## PF3D7_1417900 – ATP synthase-associated protein, putative in Plasmodium falciparum

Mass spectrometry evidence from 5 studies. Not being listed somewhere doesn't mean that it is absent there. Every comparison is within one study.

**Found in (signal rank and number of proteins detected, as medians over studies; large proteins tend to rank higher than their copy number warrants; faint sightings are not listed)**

- stage V gametocytes | rank 560 of 2300 (1 study)
- gametocytes | rank 1500 of 4300 (1 study)
- cultured cells | rank 1600 of 3800 (2 studies, 1100 to 2200)
- cultured cells (Plasmodium falciparum with Homo sapiens) | rank 1700 of 2600 (1 study)
- asexual blood stage (Plasmodium falciparum with Homo sapiens) | rank 3300 of 5900 (1 study)

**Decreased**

- GD1 knockout vs wild type, day 5, in Plasmodium falciparum gametocytes in cultured human red blood cells: 1.8-fold (n=5)